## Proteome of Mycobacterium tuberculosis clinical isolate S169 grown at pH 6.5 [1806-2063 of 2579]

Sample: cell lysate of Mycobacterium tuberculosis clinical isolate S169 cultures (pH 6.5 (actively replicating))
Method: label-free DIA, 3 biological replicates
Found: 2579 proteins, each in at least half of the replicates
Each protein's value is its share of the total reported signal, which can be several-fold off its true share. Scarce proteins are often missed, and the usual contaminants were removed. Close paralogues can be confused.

| Rank | Symbol | Name | Abundance (ppm) |
| --- | --- | --- | --- |
| 1806 | pknJ | Serine/threonine-protein kinase PknJ | 67 |
| 1807 | Rv2237 | Uncharacterized protein Rv2237 | 67 |
| 1808 | fadD4 | Probable fatty-acid-CoA ligase FadD4 (Fatty-acid-CoA synthetase) (Fatty-acid-CoA synthase) | 67 |
| 1809 | Rv0078 | Probable transcriptional regulatory protein | 66 |
| 1810 | Rv3579c | Uncharacterized tRNA/rRNA methyltransferase Rv3579c | 66 |
| 1811 | Rv2633c | Uncharacterized protein Rv2633c | 66 |
| 1812 | oppB | Oligopeptide transport system permease protein OppB | 66 |
| 1813 | Rv1086 | (2Z,6E)-farnesyl diphosphate synthase | 66 |
| 1814 | cobG | Precorrin-3B synthase CobG | 66 |
| 1815 | fadA5 | Steroid 3-ketoacyl-CoA thiolase | 66 |
| 1816 | ctpA | Copper-exporting P-type ATPase | 66 |
| 1817 | obg | GTPase Obg | 66 |
| 1818 | Rv1707 | Probable conserved transmembrane protein | 66 |
| 1819 | coaA | Pantothenate kinase | 66 |
| 1820 | tsnR | Possible 23S rRNA methyltransferase TsnR | 66 |
| 1821 | Rv1760 | Putative diacyglycerol O-acyltransferase Rv1760 | 66 |
| 1822 | Rv2959c | Rhamnosyl O-methyltransferase | 66 |
| 1823 | Rv2001 | Uncharacterized protein Rv2001 | 66 |
| 1824 | Rv3005c | DoxX family protein | 65 |
| 1825 | Rv2235 | Uncharacterized SURF1-like protein Rv2235 | 65 |
| 1826 | Rv0067c | Possible transcriptional regulatory protein (Possibly TetR-family) | 65 |
| 1827 | vapC2 | Ribonuclease VapC2 | 65 |
| 1828 | Rv3777 | Probable oxidoreductase | 65 |
| 1829 | Rv2326c | Uncharacterized ABC transporter ATP-binding protein Rv2326c | 65 |
| 1830 | lppJ | Putative lipoprotein LppJ | 65 |
| 1831 | pyrC | Dihydroorotase | 65 |
| 1832 | ripA | Peptidoglycan endopeptidase RipA | 65 |
| 1833 | Rv3231c | Conserved protein | 65 |
| 1834 | glgB | 1,4-alpha-glucan branching enzyme GlgB | 65 |
| 1835 | Rv3645 | Probable conserved transmembrane protein | 65 |
| 1836 | Rv3835 | Uncharacterized membrane protein Rv3835 | 64 |
| 1837 | vapC35 | Ribonuclease VapC35 | 64 |
| 1838 | ribF | Riboflavin biosynthesis protein | 64 |
| 1839 | miaB | tRNA-2-methylthio-N(6)-dimethylallyladenosine synthase | 64 |
| 1840 | Rv2003c | Uncharacterized protein Rv2003c | 64 |
| 1841 | higA1 | Antitoxin HigA1 | 64 |
| 1842 | PPE4 | PPE family protein PPE4 | 64 |
| 1843 | zur | Zinc uptake regulation protein | 64 |
| 1844 | ureC | Urease subunit alpha | 63 |
| 1845 | ligB | DNA ligase B | 63 |
| 1846 | acpS | Holo-[acyl-carrier-protein] synthase | 63 |
| 1847 | Rv1842c | UPF0053 protein Rv1842c | 63 |
| 1848 | Rv3092c | Probable conserved integral membrane protein | 63 |
| 1849 | Rv0802c | Acetyl- and succinyl-CoA transferase Rv0802c | 63 |
| 1850 | era | GTPase Era | 63 |
| 1851 | lipP | Probable esterase/lipase LipP | 63 |
| 1852 | def | Peptide deformylase | 63 |
| 1853 | rimM | Ribosome maturation factor RimM | 62 |
| 1854 | lppC | Putative lipoprotein LppC | 62 |
| 1855 | Rv0012 | Probable conserved membrane protein | 62 |
| 1856 | Rv1685c | HTH tetR-type domain-containing protein | 62 |
| 1857 | Rv2342 | Uncharacterized protein | 62 |
| 1858 | Rv3786c | Uncharacterized protein Rv3786c | 62 |
| 1859 | Rv0556 | Probable conserved transmembrane protein | 62 |
| 1860 | tcrX | Probable transcriptional regulatory protein TcrX | 62 |
| 1861 | amiB2 | Putative amidase AmiB2 | 62 |
| 1862 | menC | o-succinylbenzoate synthase | 62 |
| 1863 | fadD22 | p-hydroxybenzoic acid--AMP ligase FadD22 | 62 |
| 1864 | kshA | 3-ketosteroid-9-alpha-monooxygenase, oxygenase component | 62 |
| 1865 | lipT | Carboxylic ester hydrolase | 62 |
| 1866 | accA2 | Biotin-dependent 3-methylcrotonyl-coenzyme A carboxylase alpha1 subunit | 62 |
| 1867 | Rv2417c | DegV domain-containing protein Rv2417c | 62 |
| 1868 | fadE12 | Acyl-CoA dehydrogenase FadE12 | 61 |
| 1869 | pks10 | Polyketide synthase-like Pks10 | 61 |
| 1870 | plcA | Phospholipase C A | 61 |
| 1871 | Rv0473 | Possible conserved transmembrane protein | 61 |
| 1872 | lpqZ | Probable lipoprotein LpqZ | 61 |
| 1873 | Rv0074 | Conserved protein | 61 |
| 1874 | fadD24 | Probable fatty-acid-AMP ligase FadD24 (Fatty-acid-AMP synthetase) (Fatty-acid-AMP synthase) | 61 |
| 1875 | Rv0539 | Uncharacterized glycosyltransferase Rv0539 | 61 |
| 1876 | cycA | Probable D-serine/alanine/glycine transporter protein CycA | 61 |
| 1877 | Rv2585c | Uncharacterized lipoprotein Rv2585c | 60 |
| 1878 | Rv2963 | Putative permease Rv2963 | 60 |
| 1879 | PPE20 | Uncharacterized PPE family protein PPE20 | 60 |
| 1880 | accD1 | Biotin-dependent 3-methylcrotonyl-coenzyme A carboxylase beta1 subunit | 60 |
| 1881 | Rv1945 | Uncharacterized protein Rv1945 | 60 |
| 1882 | vapB3 | Antitoxin VapB3 | 60 |
| 1883 | vapB29 | Putative antitoxin VapB29 | 60 |
| 1884 | Rv0037c | Uncharacterized MFS-type transporter Rv0037c | 60 |
| 1885 | Rv3748 | Uncharacterized protein | 60 |
| 1886 | dacB1 | D-alanyl-D-alanine carboxypeptidase DacB1 | 59 |
| 1887 | Rv2613c | AP-4-A phosphorylase | 59 |
| 1888 | Rv3675 | Possible membrane protein | 59 |
| 1889 | echA10 | Probable enoyl-CoA hydratase EchA10 (Enoyl hydrase) (Unsaturated acyl-CoA hydratase) (Crotonase) | 59 |
| 1890 | pmmB | Probable phosphomannomutase PmmB (Phosphomannose mutase) | 59 |
| 1891 | uvrD1 | ATP-dependent DNA helicase UvrD1 | 59 |
| 1892 | Rv2026c | Universal stress protein Rv2026c | 59 |
| 1893 | pimB | GDP-mannose-dependent alpha-(1-6)-phosphatidylinositol monomannoside mannosyltransferase | 59 |
| 1894 | Rv1019 | Probable transcriptional regulatory protein (Probably TetR-family) | 59 |
| 1895 | chsH3 | Enoyl-CoA hydratase ChsH3 | 58 |
| 1896 | Rv1461 | Iron-sulfur cluster assembly SufBD family protein Rv1461 | 58 |
| 1897 | Rv2782c | Uncharacterized zinc protease Rv2782c | 58 |
| 1898 | Rv0988 | Possible conserved exported protein | 58 |
| 1899 | Rv3230c | NADPH oxidoreductase | 58 |
| 1900 | Rv1885c | Secreted chorismate mutase | 58 |
| 1901 | Rv1192 | Alpha/beta hydrolase | 58 |
| 1902 | ackA | Acetate kinase | 57 |
| 1903 | truB | tRNA pseudouridine synthase B | 57 |
| 1904 | cpsA | Possible conserved protein CpsA | 57 |
| 1905 | Rv0398c | Possible secreted protein | 57 |
| 1906 | tsaE | tRNA threonylcarbamoyladenosine biosynthesis protein TsaE | 57 |
| 1907 | Rv0849 | Uncharacterized MFS-type transporter Rv0849 | 57 |
| 1908 | Rv1825 | UPF0749 protein Rv1825 | 57 |
| 1909 | Rv0526 | Possible thioredoxin protein (Thiol-disulfide interchange protein) | 57 |
| 1910 | Rv0221 | Putative diacyglycerol O-acyltransferase Rv0221 | 57 |
| 1911 | Rv2621c | Possible transcriptional regulatory protein | 57 |
| 1912 | fadE32 | Probable acyl-CoA dehydrogenase FadE32 | 57 |
| 1913 | vapB45 | Putative antitoxin VapB45 | 57 |
| 1914 | Rv3161c | Possible dioxygenase | 56 |
| 1915 | pstC2 | Phosphate transport system permease protein PstC 2 | 56 |
| 1916 | uppS | Decaprenyl diphosphate synthase | 56 |
| 1917 | Rv1444c | ATPase | 56 |
| 1918 | ppx2 | Exopolyphosphatase 2 | 56 |
| 1919 | Rv1084 | Conserved protein | 56 |
| 1920 | recC | RecBCD enzyme subunit RecC | 56 |
| 1921 | Rv1906c | Conserved protein | 56 |
| 1922 | chp2 | Diacyltrehalose acyltransferase Chp2 | 56 |
| 1923 | Rv0090 | Uncharacterized protein Rv0090 | 56 |
| 1924 | Rv0862c | Conserved protein | 56 |
| 1925 | Rv0939 | Possible bifunctional enzyme: 2-hydroxyhepta-2,4-diene-1,7-dioate isomerase (HHDD isomerase) + cyclase/dehydrase | 56 |
| 1926 | vapC45 | Putative ribonuclease VapC45 | 56 |
| 1927 | vapB37 | Putative antitoxin VapB37 | 56 |
| 1928 | aspB | Valine--pyruvate aminotransferase | 56 |
| 1929 | vapB2 | Antitoxin VapB2 | 55 |
| 1930 | Rv0953c | Uncharacterized protein Rv0953c | 55 |
| 1931 | Rv1748 | Uncharacterized protein | 55 |
| 1932 | Rv3160c | Possible transcriptional regulatory protein (Probably TetR-family) | 55 |
| 1933 | Rv1998c | Uncharacterized protein Rv1998c | 55 |
| 1934 | Rv1847 | Putative esterase Rv1847 | 55 |
| 1935 | lppL | Probable conserved lipoprotein LppL | 55 |
| 1936 | Rv3033 | DUF4333 domain-containing protein | 55 |
| 1937 | cyp139 | Putative cytochrome P450 139 | 54 |
| 1938 | lpqU | Probable conserved lipoprotein LpqU | 54 |
| 1939 | mmpL4 | Siderophore exporter MmpL4 | 54 |
| 1940 | prpD | 2-methylcitrate dehydratase | 54 |
| 1941 | bpoA | Possible peroxidase BpoA (Non-haem peroxidase) | 54 |
| 1942 | folA | Dihydrofolate reductase | 54 |
| 1943 | Rv0358 | Conserved protein | 54 |
| 1944 | mmpS5 | Siderophore export accessory protein MmpS5 | 54 |
| 1945 | Rv0348 | Possible transcriptional regulatory protein | 54 |
| 1946 | Rv3773c | Conserved protein | 54 |
| 1947 | cpsY | Exopolysaccharide phosphotransferase CpsY | 54 |
| 1948 | Rv1366 | Uncharacterized protein Rv1366 | 54 |
| 1949 | Rv2387 | Conserved protein | 54 |
| 1950 | pks5 | Mycocerosic acid synthase-like polyketide synthase | 54 |
| 1951 | Rv2717c | Peroxynitrite isomerase 1 | 54 |
| 1952 | pknK | Serine/threonine-protein kinase PknK | 54 |
| 1953 | Rv0743c | DUF6036 domain-containing protein | 53 |
| 1954 | Rv3032A | Conserved protein | 53 |
| 1955 | Rv0597c | ATP-binding protein | 53 |
| 1956 | Rv0485 | Transcriptional regulator Rv0485 | 53 |
| 1957 | cyp138 | Putative cytochrome P450 138 | 53 |
| 1958 | Rv0232 | Probable transcriptional regulatory protein (Probably TetR/AcrR-family) | 53 |
| 1959 | Rv2750 | Uncharacterized oxidoreductase Rv2750 | 53 |
| 1960 | Rv0238 | Possible transcriptional regulatory protein (Probably TetR-family) | 53 |
| 1961 | rpmJ | Large ribosomal subunit protein bL36 | 53 |
| 1962 | murB | UDP-N-acetylenolpyruvoylglucosamine reductase | 53 |
| 1963 | mbtM | Medium/long-chain-fatty-acid--[acyl-carrier-protein] ligase MbtM | 53 |
| 1964 | recR | Recombination protein RecR | 53 |
| 1965 | Rv0430 | DUF3263 domain-containing protein | 52 |
| 1966 | mazF6 | Endoribonuclease MazF6 | 52 |
| 1967 | Rv1637c | Conserved protein | 52 |
| 1968 | Rv3362c | Probable ATP/GTP-binding protein | 52 |
| 1969 | Rv0987 | Uncharacterized ABC transporter permease protein Rv0987 | 52 |
| 1970 | Rv3225c | Bifunctional AAC/APH | 52 |
| 1971 | Rv2980 | Possible conserved secreted protein | 52 |
| 1972 | mutT2 | Putative 8-oxo-dGTP diphosphatase 2 | 52 |
| 1973 | Rv0052 | Conserved protein | 52 |
| 1974 | Rv3694c | Possible conserved transmembrane protein | 52 |
| 1975 | lipW | Possible esterase LipW | 52 |
| 1976 | vapB33 | Antitoxin VapB33 | 52 |
| 1977 | mce4A | Mce-family protein Mce4A | 52 |
| 1978 | yrbE4B | Conserved integral membrane protein YrbE4B. Possible ABC transporter | 52 |
| 1979 | cya | Adenylate cyclase | 52 |
| 1980 | vapC4 | Ribonuclease VapC4 | 52 |
| 1981 | cyp136 | Putative cytochrome P450 136 | 52 |
| 1982 | Rv3277 | Probable conserved transmembrane protein | 52 |
| 1983 | Rv3057c | Probable short chain alcohol dehydrogenase/reductase | 52 |
| 1984 | mbtB | Phenyloxazoline synthase MbtB | 51 |
| 1985 | accD3 | Probable biotin-dependent acyl-coenzyme A carboxylase beta3 subunit | 51 |
| 1986 | narX | Nitrate reductase-like protein NarX | 51 |
| 1987 | Rv0185 | TIGR04338 family metallohydrolase | 51 |
| 1988 | miaA | tRNA dimethylallyltransferase | 51 |
| 1989 | dxr | 1-deoxy-D-xylulose 5-phosphate reductoisomerase | 51 |
| 1990 | vapB40 | Antitoxin VapB40 | 51 |
| 1991 | Rv0898c | Uncharacterized protein Rv0898c | 51 |
| 1992 | pks15 | Putative inactive phenolphthiocerol synthesis polyketide synthase type I Pks15 | 51 |
| 1993 | ligD | Multifunctional non-homologous end joining DNA repair protein LigD | 51 |
| 1994 | Rv1523 | Probable methyltransferase | 50 |
| 1995 | Rv0737 | Possible transcriptional regulatory protein | 50 |
| 1996 | fadD30 | Probable long-chain-fatty-acid--AMP ligase FadD30 | 50 |
| 1997 | lipC | Esterase LipC | 50 |
| 1998 | Rv1632c | DUF402 domain-containing protein | 50 |
| 1999 | Rv1364c | Multidomain regulatory protein Rv1364c | 50 |
| 2000 | Rv1730c | Possible penicillin-binding protein | 50 |
| 2001 | ugpC | Trehalose import ATP-binding protein SugC | 50 |
| 2002 | Rv0249c | Probable succinate dehydrogenase [membrane anchor subunit] (Succinic dehydrogenase) | 50 |
| 2003 | amiB1 | Peptidase M20 domain-containing protein 2 | 50 |
| 2004 | lpqR | D-alanyl-D-alanine dipeptidase | 49 |
| 2005 | ggtA | Glutathione hydrolase proenzyme | 49 |
| 2006 | Rv0181c | Putative quercetin 2,3-dioxygenase Rv0181c | 49 |
| 2007 | Rv2300c | Probable metallo-hydrolase Rv2300c | 49 |
| 2008 | Rv2781c | Probable nitronate monooxygenase | 49 |
| 2009 | Rv3591c | Possible hydrolase | 49 |
| 2010 | grcC2 | Dimethylallyltranstransferase | 48 |
| 2011 | raaS | HTH-type transcriptional regulatory protein RaaS | 48 |
| 2012 | mftF | Pre-mycofactocin glycosyltransferase | 48 |
| 2013 | egtB | Hercynine oxygenase | 48 |
| 2014 | mptA | Alpha-(1->6)-mannopyranosyltransferase A | 48 |
| 2015 | Rv2366c | UPF0053 protein Rv2366c | 48 |
| 2016 | pks7 | Probable polyketide synthase Pks7 | 48 |
| 2017 | Rv2282c | Uncharacterized HTH-type transcriptional regulator Rv2282c | 48 |
| 2018 | Rv2714 | Conserved alanine and leucine rich protein | 47 |
| 2019 | Rv2571c | Putative arylamide transporter | 47 |
| 2020 | Rv0857 | Cyclase | 47 |
| 2021 | Rv0135c | Possible transcriptional regulatory protein | 47 |
| 2022 | nagA | N-acetylglucosamine-6-phosphate deacetylase | 47 |
| 2023 | egtD | Histidine N-alpha-methyltransferase | 47 |
| 2024 | fadD1 | Medium/long-chain-fatty-acid--CoA ligase FadD17 | 47 |
| 2025 | mutB | Probable methylmalonyl-CoA mutase large subunit | 47 |
| 2026 | tam | Probable trans-aconitate 2-methyltransferase | 46 |
| 2027 | Rv1407 | Putative methyltransferase Rv1407 | 46 |
| 2028 | PPE33 | Uncharacterized PPE family protein PPE33 | 46 |
| 2029 | Rv3662c | Fido domain-containing protein | 46 |
| 2030 | echA18 | Probable enoyl-CoA hydratase EchA18 (Enoyl hydrase) (Unsaturated acyl-CoA hydratase) (Crotonase) | 46 |
| 2031 | Rv0441c | Uncharacterized protein Rv0441c | 46 |
| 2032 | Rv0314c | Possible conserved membrane protein | 46 |
| 2033 | proV | ABC-type quaternary amine transporter | 46 |
| 2034 | Rv1439c | SnoaL-like domain-containing protein | 46 |
| 2035 | tadA | tRNA-specific adenosine deaminase | 46 |
| 2036 | Rv2915c | Uncharacterized protein Rv2915c | 46 |
| 2037 | mmpL9 | Probable transport protein MmpL9 | 45 |
| 2038 | echA7 | Probable enoyl-CoA hydratase EchA7 (Enoyl hydrase) (Unsaturated acyl-CoA hydratase) (Crotonase) | 45 |
| 2039 | truA | tRNA pseudouridine synthase A | 45 |
| 2040 | rpfC | Resuscitation-promoting factor RpfC | 45 |
| 2041 | vapC11 | Ribonuclease VapC11 | 45 |
| 2042 | smtB | HTH-type transcriptional repressor SmtB | 45 |
| 2043 | xerD | Tyrosine recombinase XerD | 45 |
| 2044 | Rv3530c | Possible oxidoreductase | 45 |
| 2045 | Rv2695 | Conserved hypothetical alanine rich protein | 45 |
| 2046 | cysA | Sulfate/thiosulfate import ATP-binding protein CysA | 44 |
| 2047 | Rv1732c | Conserved protein | 44 |
| 2048 | Rv1072 | Probable conserved transmembrane protein | 44 |
| 2049 | Rv3629c | Probable conserved integral membrane protein | 44 |
| 2050 | Rv0043c | Uncharacterized HTH-type transcriptional regulator Rv0043c | 44 |
| 2051 | tmk | Thymidylate kinase | 44 |
| 2052 | Rv2488c | Probable transcriptional regulatory protein (LuxR-family) | 44 |
| 2053 | Rv0528 | Probable conserved transmembrane protein | 44 |
| 2054 | Rv3173c | Probable transcriptional regulatory protein (Probably TetR/AcrR-family) | 44 |
| 2055 | Rv2368c | PhoH-like protein | 44 |
| 2056 | cobH | Precorrin-8X methylmutase | 44 |
| 2057 | lppO | Putative lipoprotein LppO | 44 |
| 2058 | Rv2337c | Nitroreductase domain-containing protein | 43 |
| 2059 | Rv0998 | Acetyltransferase Pat | 43 |
| 2060 | Rv1914c | Uncharacterized protein | 43 |
| 2061 | lpqX | Probable lipoprotein LpqX | 43 |
| 2062 | Rv2525c | Putative peptidoglycan hydrolase Rv2525c | 43 |
| 2063 | Rv3284 | Uncharacterized SufE-like protein Rv3284 | 43 |